Title: Pgls, 6-phosphogluconolactonase in Mus musculus (entries 1 to 237 of 475)

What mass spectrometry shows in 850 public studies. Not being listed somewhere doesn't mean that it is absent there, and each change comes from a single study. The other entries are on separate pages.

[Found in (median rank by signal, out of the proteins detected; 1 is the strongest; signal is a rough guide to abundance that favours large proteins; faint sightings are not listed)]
* intestinal crypts; #150 of 4100 (1 study)
* bone marrow pro/pre-B cells; #170 of 4200 (1 study)
* gonadal adipose tissue; #240 of 6400 (1 study)
* large intestine; #290 of 7300 (1 study)
* forearm bone; #280 of 6400 (1 study)
* embryonic cerebral cortex; #280 of 6200 (2 studies, 120 to 440)
* cochlea; #140 of 1300 (1 study)
* pelvis; #330 of 6100 (1 study)
* neocortex; #310 of 5100 (1 study)
* preosteoclasts; #340 of 5600 (1 study)
* cardiac outflow tract; #370 of 6200 (1 study)
* oocytes and preimplantation embryos; #240 of 2600 (1 study)
* pancreatic epithelial cells; #350 of 5400 (1 study)
* forepaw; #280 of 3500 (1 study)
* distal colon; #370 of 6000 (1 study)
* LM3 cells; #380 of 5800 (1 study)
* granulosa cells; #290 of 3200 (1 study)
* mast cells; #410 of 6600 (1 study)
* Hoxb8-derived macrophages; #370 of 5100 (2 studies, 330 to 420)
* bone marrow stromal cells; #150 of 800 (1 study)
* proximal colon; #410 of 5900 (1 study)
* small intestine; #420 of 6000 (2 studies, 380 to 460)
* saliva; #290 of 2700 (1 study)
* pancreatic beta cells; #290 of 2700 (2 studies, 240 to 330)
* activated B cells; #480 of 7800 (2 studies, 360 to 610)
* calvaria; #370 of 4600 (1 study)
* pluripotent stem cells; #460 of 7000 (1 study)
* cortical cultures (Mus musculus with Human alphaherpesvirus 1); #360 of 4100 (1 study)
* stomach; #490 of 7700 (3 studies, 440 to 530)
* spleen; #440 of 6100 (13 studies, middle half 380 to 530)
* ovary; #470 of 6900 (2 studies, 280 to 660)
* late 2-cell embryo; #410 of 5200 (2 studies, 210 to 620)
* Ba/F3 cells; #410 of 4900 (3 studies, 260 to 640)
* late 1-cell embryo; #430 of 5200 (2 studies, 210 to 650)
* preCFU-E bone marrow progenitors; #390 of 4400 (1 study)
* femur; #360 of 3700 (2 studies, 310 to 420)
* muscle-tendon junction; #350 of 3400 (1 study)
* C2C12 myotubes; #370 of 3700 (4 studies, 270 to 1300)
* thymus; #550 of 7800 (3 studies, 340 to 850)
* bEnd.3 cells; #460 of 5300 (2 studies, 320 to 600)
* colon (Mus musculus with Citrobacter rodentium); #440 of 4700 (1 study)
* midbrain; #460 of 5100 (1 study)
* glomeruli; #640 of 9700 (1 study)
* adipose tissue; #530 of 6500 (1 study)
* middle cerebral artery; #220 of 1100 (1 study)
* neuroblastoma tumor; #620 of 8200 (2 studies, 470 to 770)
* plantaris muscle; #120 of 300 (1 study)
* monocytic MDSCs; #300 of 1900 (1 study)
* mini-oocytes; #540 of 6000 (1 study)
* hematopoietic progenitor cells; #560 of 6600 (1 study)
* preMegE bone marrow progenitors; #450 of 4200 (1 study)
* immortalized bone marrow-derived macrophages; #460 of 4400 (5 studies, 210 to 660)
* germinal vesicle oocytes; #430 of 3800 (2 studies, 210 to 650)
* leukemia stem cells; #550 of 6100 (2 studies, 500 to 600)
* bone marrow; #370 of 2600 (5 studies, 120 to 640)
* gonadal white adipocytes; #630 of 7600 (1 study)
* marginal zone B cells; #510 of 4900 (1 study)
* Hoxb8-FL cells; #370 of 2600 (1 study)
* splenic marginal zone B cells; #510 of 4900 (1 study)
* lung neutrophils; #460 of 4000 (2 studies, 340 to 590)
* inhibitory forebrain neurons; #460 of 3800 (1 study)
* microglia; #580 of 6000 (9 studies, middle half 450 to 960)
* peripheral nerve; #410 of 2900 (1 study)
* back skin; #460 of 3600 (1 study)
* subcutaneous white adipose tissue; #600 of 6100 (3 studies, 270 to 660)
* cortical cultures; #400 of 2700 (2 studies, 390 to 400)
* MII oocytes; #560 of 5200 (3 studies, 220 to 570)
* spleen T cells; #450 of 3300 (1 study)
* LSK hematopoietic stem and progenitor cells; #310 of 1500 (1 study)
* olfactory bulb; #480 of 3600 (3 studies, 280 to 1500)
* peritoneal macrophages; #650 of 6800 (1 study)
* left atrium; #590 of 5500 (1 study)
* retinal progenitor cells; #550 of 4700 (1 study)
* blood progenitor cells; #730 of 8300 (1 study)
* epididymal white adipose tissue; #560 of 4800 (5 studies, 510 to 1600)
* MutuDC cells; #650 of 6400 (1 study)
* Pfa1 cells; #520 of 4100 (1 study)
* hippocampal neurons; #700 of 7300 (2 studies, 500 to 900)
* bone marrow neutrophils; #500 of 3700 (4 studies, 190 to 560)
* AML cells; #620 of 5600 (1 study)
* cecum; #540 of 4200 (1 study)
* glomerulus; #560 of 4200 (5 studies, 270 to 2200)
* full-grown oocytes; #490 of 3200 (2 studies, 350 to 620)
* BMA3.1A7 cells; #640 of 5500 (1 study)
* pancreatic islets; #650 of 5700 (6 studies, 290 to 4900)
* muscle stem cells; #660 of 5900 (2 studies, 620 to 710)
* right ventricle; #600 of 4800 (4 studies, 480 to 750)
* RAW264.7 cells; #540 of 3800 (6 studies, 240 to 1400)
* immortalized macrophages; #520 of 3400 (2 studies, 380 to 650)
* hepatoma cells; #820 of 8600 (1 study)
* mammary tumor cells; #470 of 2800 (2 studies, 390 to 550)
* GT1-7 cells; #540 of 3700 (1 study)
* left ventricle; #610 of 4700 (6 studies, 380 to 710)
* pancreas; #750 of 7000 (3 studies, 700 to 750)
* B cells; #700 of 6000 (3 studies, 590 to 2100)
* 3T3-L1 adipocytes; #490 of 3000 (1 study)
* Hoxb8-derived neutrophils; #560 of 3900 (1 study)
* urine; #220 of 600 (4 studies, 93 to 420)
* lung; #640 of 5000 (22 studies, middle half 520 to 870)
* prostate; #500 of 3100 (2 studies, 480 to 520)
* bone marrow-derived macrophages; #540 of 3600 (13 studies, middle half 490 to 640)
* ileum; #560 of 3600 (2 studies, 540 to 570)
* tendon; #560 of 3600 (1 study)
* jejunum; #680 of 5400 (3 studies, 520 to 890)
* kidney glomerulus; #870 of 8800 (1 study)
* sperm; #610 of 4200 (3 studies, 340 to 860)
* osteoclasts; #550 of 3400 (1 study)
* macrophages; #700 of 5500 (2 studies, 640 to 750)
* heart infarct border zone; #510 of 2900 (1 study)
* BV-2 cells; #730 of 6000 (5 studies, 490 to 1200)
* NCU10K cells; #570 of 3600 (1 study)
* small cell lung cancer cells; #720 of 5700 (1 study)
* pre-B cells; #520 of 3000 (2 studies, 80 to 970)
* alveolar macrophages; #610 of 4000 (1 study)
* γδT17 cells; #750 of 6100 (1 study)
* brown adipose tissue; #600 of 3800 (12 studies, middle half 360 to 770)
* renal proximal tubule cells; #440 of 2000 (1 study)
* rectus femoris muscle; #510 of 2700 (1 study)
* pancreatic cancer cells; #830 of 7100 (1 study)
* somites; #850 of 7500 (1 study)
* embryo; #730 of 5400 (2 studies, 250 to 1200)
* lens; #560 of 3100 (2 studies, 460 to 660)
* cerebellum; #750 of 5500 (9 studies, middle half 480 to 1400)
* heart; #590 of 3400 (37 studies, middle half 450 to 750)
* hippocampal slice culture; #430 of 1800 (1 study)
* IMG microglial cells; #900 of 7700 (2 studies, 860 to 940)
* lens fiber cells; #490 of 2300 (1 study)
* intestine; #800 of 6000 (4 studies, 430 to 1700)
* kidney tubules; #800 of 6100 (2 studies, 550 to 1100)
* CT26 cells; #480 of 2100 (1 study)
* cytotoxic T cells; #840 of 6600 (5 studies, 560 to 1100)
* NIH-3T3 cells; #690 of 4300 (9 studies, middle half 620 to 800)
* spinal cord neural stem cells; #780 of 5400 (1 study)
* 8-cell embryo; #520 of 2400 (3 studies, 260 to 560)
* fetal liver HSPCs; #650 of 3800 (1 study)
* morula; #610 of 3300 (3 studies, 300 to 770)
* 4-cell embryo; #480 of 2000 (3 studies, 210 to 580)
* Paneth cells (Mus musculus with Salmonella enterica); #730 of 4600 (1 study)
* colon crypt stem cells; #430 of 1600 (1 study)
* anterior presomitic mesoderm; #950 of 7500 (1 study)
* calvarial osteoblasts; #770 of 4800 (1 study)
* blastocyst; #740 of 4400 (3 studies, 520 to 1200)
* small mesenteric artery; #360 of 1100 (1 study)
* colon absorptive progenitor cells; #450 of 1600 (1 study)
* synovial fluid; #490 of 2000 (1 study)
* head; #850 of 5800 (1 study)
* gastrocnemius muscle; #620 of 3100 (6 studies, 440 to 980)
* cortical neurons (Mus musculus with West Nile virus); #790 of 4800 (1 study)
* medial prefrontal cortex; #560 of 2400 (1 study)
* liver; #760 of 4500 (95 studies, middle half 550 to 1000)
* Hoxb8 progenitor cells; #780 of 4800 (1 study)
* Paneth cells; #770 of 4600 (1 study)
* soleus muscle; #670 of 3500 (8 studies, middle half 470 to 990)
* activated splenocytes; #810 of 5000 (1 study)
* colon secretory progenitor cells; #380 of 1100 (1 study)
* pericytes; #810 of 5000 (1 study)
* alveolar type 2 cells; #700 of 3700 (1 study)
* neural stem cells; #730 of 4000 (3 studies, 340 to 830)
* seminal vesicle; #270 of 560 (1 study)
* cortical thymic epithelial cells; #630 of 2900 (1 study)
* submandibular gland; #720 of 3900 (1 study)
* reprogrammed hepatocytes; #730 of 3800 (1 study)
* 2-cell embryo; #510 of 1800 (2 studies, 430 to 580)
* intestinal epithelial cells; #1000 of 7300 (1 study)
* intestinal organoids; #800 of 4600 (3 studies, 520 to 1200)
* lung adenocarcinoma cells; #890 of 5500 (1 study)
* sublingual gland; #750 of 3900 (1 study)
* spermatocytes; #1000 of 7000 (1 study)
* subcutaneous adipose tissue; #950 of 6200 (2 studies, 430 to 1500)
* primary hepatocytes; #850 of 4900 (2 studies, 680 to 1000)
* dentate gyrus; #750 of 3800 (2 studies, 700 to 800)
* 1-cell embryo; #540 of 2000 (2 studies, 430 to 660)
* tear fluid; #440 of 1300 (2 studies, 420 to 460)
* posterior presomitic mesoderm; #1100 of 7400 (1 study)
* splenic red pulp macrophages; #980 of 6400 (1 study)
* Renca cells; #370 of 920 (1 study)
* Y1 cells; #720 of 3400 (1 study)
* heart left ventricle; #580 of 2200 (7 studies, 330 to 1400)
* CD4+ T cells; #960 of 6100 (9 studies, middle half 640 to 1500)
* bone marrow monocytes; #790 of 4100 (1 study)
* RIL-175 cells; #540 of 1900 (1 study)
* kidney; #840 of 4600 (27 studies, middle half 550 to 1100)
* aorta; #660 of 2800 (6 studies, 450 to 770)
* skeletal muscle; #720 of 3300 (15 studies, middle half 480 to 900)
* bone marrow-derived macrophages (Mus musculus with Mycobacterium avium); #590 of 2100 (1 study)
* Neuro-2a cells; #930 of 5200 (4 studies, 590 to 2500)
* T cells; #920 of 5100 (4 studies, 700 to 2000)
* C2C12 myoblasts; #540 of 1700 (1 study)
* astrocytes; #1100 of 6800 (2 studies, 1000 to 1200)
* neural progenitor cells; #640 of 2400 (3 studies, 480 to 660)
* sciatic nerve; #970 of 5500 (6 studies, 540 to 1300)
* striatum; #940 of 5100 (9 studies, middle half 740 to 1500)
* NSC-34 cells; #1000 of 6300 (1 study)
* cortical neurons; #930 of 4900 (9 studies, middle half 680 to 980)
* J774A.1 cells; #1000 of 5900 (1 study)
* embryonic stem cells; #950 of 5000 (24 studies, middle half 570 to 1200)
* colon; #780 of 3300 (12 studies, middle half 540 to 910)
* colon enterocytes; #520 of 1500 (1 study)
* brain endothelial cells; #890 of 4300 (5 studies, 500 to 1000)
* B16-F10 cells; #1200 of 7400 (1 study)
* C2C12 cells; #1200 of 7200 (1 study)
* CD8+ T cells; #1100 of 6500 (15 studies, middle half 760 to 1400)
* visceral adipose tissue; #1100 of 6300 (2 studies, 880 to 1300)
* skin fibroblasts; #1000 of 5400 (1 study)
* colon tuft cells; #400 of 830 (1 study)
* blood plasma; #520 of 1400 (3 studies, 280 to 740)
* testis; #950 of 4800 (10 studies, middle half 510 to 1100)
* MC3T3 cells; #310 of 480 (1 study)
* hepatocellular carcinoma tumor; #470 of 1100 (1 study)
* intestinal dendritic cells; #340 of 580 (1 study)
* round spermatids; #1100 of 6100 (2 studies, 1100 to 1200)
* muscle; #850 of 3500 (2 studies, 580 to 1100)
* triceps brachii muscle; #650 of 2000 (1 study)
* splenic CD4+ T cells; #600 of 1700 (1 study)
* oocytes; #660 of 2000 (7 studies, 250 to 1000)
* lung tumor; #1000 of 5000 (2 studies, 1000 to 1100)
* Th17 cells; #810 of 3100 (1 study)
* embryonic fibroblasts; #1000 of 5000 (25 studies, middle half 610 to 1500)
* cortico-hippocampal neurons; #900 of 3800 (1 study)
* neural retina; #1200 of 6200 (2 studies, 690 to 1600)
* orthotopic ovarian tumor; #450 of 930 (1 study)
* paw skin; #1200 of 6900 (2 studies, 1200 to 1300)
* liver endothelial cells; #960 of 4100 (1 study)
* extensor digitorum longus muscle; #880 of 3400 (2 studies, 840 to 910)
* skin; #770 of 2600 (4 studies, 460 to 1000)
* fibroblasts; #1200 of 6400 (2 studies, 910 to 1500)
* lung fibroblasts; #1300 of 7100 (1 study)
* bone marrow inflammatory monocytes; #1300 of 6700 (1 study)
* hematopoietic stem cells; #610 of 1500 (3 studies, 180 to 700)
* spermatogonia; #1200 of 5900 (2 studies, 1100 to 1300)
* retina; #980 of 3800 (14 studies, middle half 660 to 1200)
* forebrain; #1100 of 4700 (2 studies, 680 to 1500)
* AML12 cells; #1000 of 4100 (3 studies, 870 to 1100)
* embryo head; #1400 of 7400 (1 study)
* spinal cord; #950 of 3400 (4 studies, 560 to 2100)
* lacrimal gland; #630 of 1500 (1 study)
* cardiomyocytes; #700 of 1800 (3 studies, 420 to 740)